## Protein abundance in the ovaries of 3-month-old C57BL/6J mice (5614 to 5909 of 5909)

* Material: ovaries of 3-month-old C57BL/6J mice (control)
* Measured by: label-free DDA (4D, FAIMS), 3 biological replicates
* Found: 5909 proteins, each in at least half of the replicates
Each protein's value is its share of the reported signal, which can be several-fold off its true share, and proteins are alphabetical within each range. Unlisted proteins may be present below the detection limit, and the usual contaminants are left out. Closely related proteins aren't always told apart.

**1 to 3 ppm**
* Abhd17b
* Accs
* Adgre1
* Adss1
* Aktip
* Amn1
* Anapc10
* Ankrd10
* Antxr1
* Ap1s2
* Armcx1
* Atg2a
* Atp9a
* Azi2
* B4gat1
* Bcl2l11
* C8g
* Capsl
* Ccnl1
* Cdk19
* Ces1f
* Chuk
* Crmp1
* Crtc3
* Csnk1g2
* Cuzd1
* Dab2ip
* Dcun1d2
* Ddx3y
* Dennd1a
* Dgcr8
* Dlg2
* Dnajb14
* Dop1b
* Drosha
* Dtna
* Ehbp1
* Eif4ebp2
* Elf2
* Erbb2
* Eri1
* Esr1
* Evpl
* Exd2
* F13b
* Fam151a
* Farp2
* Fra10ac1
* Furin
* Gabpb1
* Galnt4
* Gas1
* Gatb
* Gcfc2
* Gga3
* Gnl3l
* Grb10
* Gtpbp8
* Hdac4
* Hoxa10
* Hyal1
* Ids
* Ifi203
* Igfals
* Ireb2
* Irs1
* Isg20l2
* Jmjd1c
* Kctd10
* Kirrel1
* Klhdc4
* Klhl42
* Lrrc8d
* Ltbp2
* Luzp1
* Lyrm2
* Mamdc2
* Mapk12
* Mcm3ap
* Meak7
* Mgme1
* Mib1
* Mon1b
* Mpnd
* Mrpl16
* Mtcl1
* Mtm1
* Myo10
* Napsa
* Ncoa3
* Neil1
* Nsmce3
* Nsun5
* Numbl
* Oas1a
* Osbpl5
* Pex39
* Pgpep1
* Phactr4
* Phf11
* Phrf1
* Pitpnm1
* Pkhd1l1
* Pknox1
* Pld1
* Plekha1
* Polr1e
* Polr3d
* Polr3k
* Prex1
* Prg2
* Prkab2
* Prkci
* Prkd3
* Rab33b
* Rab4a
* Rab6b
* Rabgap1l
* Rabgef1
* Recql
* Rell1
* Rgl3
* Rgn
* Ric1
* Rin3
* Rlig1
* Rnf170
* Rreb1
* Rrp8
* Rsrc2
* Runx1
* Selenon
* Sirt6
* Slc14a1
* Slc15a4
* Slc29a3
* Slc4a2
* Slc4a7
* Sorl1
* Sting1
* Sult1a1
* Sync
* Taf2
* Tbc1d22a
* Tbpl2
* Tdrp
* Telo2
* Tfe3
* Tmem231
* Tmem68
* Tmem9
* Tmtc4
* Trim2
* Trmu
* Trpv2
* Tsc1
* Ttc28
* Ttl
* Ulk3
* Was
* Wdr35
* Wdr73
* Xpnpep2
* Yrdc
* Zfyve16
* Znf622
* Znhit6

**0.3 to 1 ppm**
* Aar2
* Abca2
* Abhd13
* Acsl3
* Actr5
* Ago3
* Akt3
* Alyref2
* Ap3m2
* Apobec1
* Ar
* Arhgef10
* Arhgef28
* Arhgef5
* Atp8a1
* Bbx
* Cdk16
* Cdk18
* Cemip
* Cep128
* Ces2a
* Chchd1
* Chil3
* Ckmt2
* Cnot6l
* Cpne7
* Crtc2
* Ctif
* Cttnbp2nl
* Cwf19l2
* Cyth4
* Dipk1a
* Dis3l
* Dnai1
* Dock11
* Dyrk1b
* Epb42
* Epg5
* Ero1b
* Extl3
* Fap
* Fcgr3
* Fgd5
* Gimap1
* Gpr108
* Gramd4
* Hcfc2
* Hsd3b7
* Hspbap1
* Ifit3
* Ift20
* Ift46
* Ift88
* Ighmbp2
* Iqcb1
* Irf5
* Itpk1
* Jcad
* Kank4
* Kansl3
* Kdm3a
* Kdm5a
* Kif1c
* Kit
* Lpin2
* Lrrc8e
* Map2k6
* Mapkbp1
* Mcts2
* Mgat4b
* Mid1
* Mlf1
* Mlxip
* Mpp2
* Mthfr
* Myl6b
* Myo9a
* Ncaph2
* Nktr
* Nmnat1
* Nphp1
* Npnt
* Nr2c2ap
* Nudt11
* Odad2
* Orm2
* Pak1
* Pklr
* Pls1
* Psen2
* Ralgapa2
* Rbm24
* Reps2
* Rhbdf1
* Ric8b
* Ripk2
* Rnf123
* Senp1
* Sesn1
* Shprh
* Slc25a25
* Slc2a3
* Slc2a4
* Slc38a10
* Slu7
* Snx14
* Stau2
* Syne3
* Tex2
* Timp2
* Tm7sf3
* Tmem53
* Tmod1
* Tp53rkb
* Trappc9
* Trim35
* Ttc19
* Tubal3
* Usp30
* Zdhhc13
* Znf219
* Znf280d
* Znf629

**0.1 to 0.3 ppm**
* Amot
* Cyp2b10
* Fam20c
* Gm11992
* Sbspon

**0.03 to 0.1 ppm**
* Ap1m2